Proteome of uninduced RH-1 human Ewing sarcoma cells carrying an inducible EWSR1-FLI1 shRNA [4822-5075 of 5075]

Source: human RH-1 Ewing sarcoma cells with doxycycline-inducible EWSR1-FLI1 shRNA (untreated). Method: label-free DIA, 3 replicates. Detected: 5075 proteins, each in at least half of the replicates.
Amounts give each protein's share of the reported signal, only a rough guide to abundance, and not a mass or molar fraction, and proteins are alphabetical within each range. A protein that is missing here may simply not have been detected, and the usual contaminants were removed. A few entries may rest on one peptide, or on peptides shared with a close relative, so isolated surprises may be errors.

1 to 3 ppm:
gene	accession
A1CF	Q9NQ94
AEBP1	Q8IUX7
ALG12	Q9BV10
AP3S2	P59780
ARHGEF11	O15085
ATF7	P17544
ATL1	Q8WXF7
B3GAT3	O94766
BCAR1	P56945
BCL2L13	Q9BXK5
BNIP2	Q12982
C11orf68	Q9H3H3
C12orf57	Q99622
CAAP1	Q9H8G2
CALCOCO2	Q13137
CAMK1	Q14012
CCDC90B	Q9GZT6
CCS	O14618
CD58	P19256
CERS1	P27544
COMMD1	Q8N668
CREBBP	Q92793
CYBRD1	Q53TN4
DAB1	O75553
DEF6	Q9H4E7
DNAJB14	Q8TBM8
DSN1	Q9H410
DTNBP1	Q96EV8
ERC2	O15083
FAM118A	Q9NWS6
FAM193A	P78312
FAM8A1	Q9UBU6
FARP2	O94887
FHL3	Q13643
FOXP4	Q8IVH2
FZD1	Q9UP38
GABARAP	O95166
GABPB1	Q06547
GALNT3	Q14435
GAN	Q9H2C0
GFRA2	O00451
GINS3	Q9BRX5
GTF2H4	Q92759
H1-3	P16402
IFRD2	Q12894
IFT74	Q96LB3
ITM2B	Q9Y287
KDM6A	O15550
KHDC4	Q7Z7F0
KIF18B	Q86Y91
LDLRAP1	Q5SW96
LIMD1	Q9UGP4
MAP4K5	Q9Y4K4
MAPK7	Q13164
MAZ	P56270
MED8	Q96G25
MIX23	Q4VC31
MOCS3	O95396
MTF2	Q9Y483
MXRA7	P84157
NAA40	Q86UY6
NCOA4	Q13772
NUDT15	Q9NV35
NUMB	P49757
OIP5	O43482
P3H3	Q8IVL6
P3H4	Q92791
PAXX	Q9BUH6
PCK2	Q16822
PET100	P0DJ07
PHC3	Q8NDX5
PI4K2B	Q8TCG2
POLR2K	P53803
PPP2R5A	Q15172
PPP3CB	P16298
PRKD3	O94806
PRKRIP1	Q9H875
PTS	Q03393
PXMP2	Q9NR77
RANBP10	Q6VN20
RNASEH1	O60930
RNF113A	O15541
RTL8C	A6ZKI3
SCLY	Q96I15
SDC2	P34741
SENP1	Q9P0U3
SFT2D3	Q587I9
SLC27A3	Q5K4L6
SLC35A2	P78381
SMARCD3	Q6STE5
SMIM7	Q9BQ49
SP100	P23497
SPP2	Q13103
SRGAP1	Q7Z6B7
STING1	Q86WV6
STK25	O00506
STXBP4	Q6ZWJ1
TAX1BP3	O14907
TCEAL4	Q96EI5
TIMM23B	Q5SRD1
TMEM131	Q92545
TMEM164	Q5U3C3
TMEM179B	Q7Z7N9
TMEM259	Q4ZIN3
TTI2	Q6NXR4
UBE2E2	Q96LR5
UBE2E3	Q969T4
URGCP	Q8TCY9
USP1	O94782
USP22	Q9UPT9
VEPH1	Q14D04
VMA12	Q8N511
WASHC2A	Q641Q2
WASHC2C	Q9Y4E1
ZBTB8OS	Q8IWT0
ZFYVE26	Q68DK2
ZNF592	Q92610

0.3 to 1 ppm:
gene_name	accession
ABRACL	Q9P1F3
AFF1	P51825
ANGEL2	Q5VTE6
ANO10	Q9NW15
AP5B1	Q2VPB7
ARMC9	Q7Z3E5
ATXN3	P54252
BAD	Q92934
BAG4	O95429
BCAP29	Q9UHQ4
BMI1	P35226
BNIP3L	O60238
C1orf122	Q6ZSJ8
CASP1	P29466
CCDC8	Q9H0W5
CGAS	Q8N884
CIZ1	Q9ULV3
CKS1B	P61024
CPNE7	Q9UBL6
DHRS7	Q9Y394
DHRSX	Q8N5I4
DOLK	Q9UPQ8
DOP1B	Q9Y3R5
DROSHA	Q9NRR4
DTL	Q9NZJ0
EML3	Q32P44
ESRRA	P11474
FABP3	P05413
FAHD2B	Q6P2I3
FMOD	Q06828
FZD2	Q14332
GEMIN8	Q9NWZ8
GIPC2	Q8TF65
HEMK2	Q9Y5N5
HIRA	P54198
HRAS	P01112
KIF3B	O15066
KRT19	P08727
LRCH2	Q5VUJ6
MANBAL	Q9NQG1
MAU2	Q9Y6X3
MBD1	Q9UIS9
MIB1	Q86YT6
MIEF1	Q9NQG6
MTERF4	Q7Z6M4
MTFR1L	Q9H019
MTFR2	Q6P444
MTHFSD	Q2M296
NDRG1	Q92597
NDUFAF2	Q8N183
NEPRO	Q6NW34
NFIA	Q12857
NR2C2AP	Q86WQ0
ORMDL1	Q9P0S3
OSMR	Q99650
OTC	P00480
PAGR1	Q9BTK6
PCYOX1L	Q8NBM8
PHF20L1	A8MW92
PMS1	P54277
PNMA8A	Q86V59
POC5	Q8NA72
POGK	Q9P215
POM121C	A8CG34
PRAME	P78395
PRKD1	Q15139
PRR12	Q9ULL5
PSEN1	P49768
RAD9A	Q99638
RBMS1	P29558
RCOR2	Q8IZ40
RFLNA	Q6ZTI6
RMI1	Q9H9A7
RNF220	Q5VTB9
RNPC3	Q96LT9
RPP25	Q9BUL9
RYBP	Q8N488
SEMA4C	Q9C0C4
SH3GL3	Q99963
SLC25A32	Q9H2D1
SLC39A9	Q9NUM3
SMG5	Q9UPR3
SMUG1	Q53HV7
SP2	Q02086
SPDL1	Q96EA4
SRSF8	Q9BRL6
STARD9	Q9P2P6
SUMO3	P55854
SUPT3H	O75486
SYT15	Q9BQS2
TAF2	Q6P1X5
TCEAL5	Q5H9L2
TIMM23	O14925
TINF2	Q9BSI4
TLK1	Q9UKI8
TLK2	Q86UE8
TMED3	Q9Y3Q3
TMED8	Q6PL24
TPPP3	Q9BW30
TRMT5	Q32P41
TTC33	Q6PID6
TUSC2	O75896
TXN2	Q99757
TYROBP	O43914
UQCC6	Q69YU5
USP33	Q8TEY7
VANGL1	Q8TAA9
VEZF1	Q14119
VPS35L	Q7Z3J2
WASH6P	Q9NQA3
YAF2	Q8IY57
ZC2HC1A	Q96GY0
ZFAND5	O76080
ZMIZ2	Q8NF64
ZNF146	Q15072
ZNF609	O15014

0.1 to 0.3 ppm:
symbol	accession
CASP9	P55211
CLN3	Q13286
CNRIP1	Q96F85
DHX32	Q7L7V1
ETV6	P41212
FAAP100	Q0VG06
GBP3	Q9H0R5
HMGN2	P05204
KCTD8	Q6ZWB6
MAST3	O60307
PRPF18	Q99633
RNF170	Q96K19
ST7	Q9NRC1
TFE3	P19532
UBE2B	P63146
ZBTB25	P24278
ZNF629	Q9UEG4

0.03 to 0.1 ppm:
gene_name	protein_id
ADNP2	Q6IQ32
IBTK	Q9P2D0
PGS1	Q32NB8
RGS19	P49795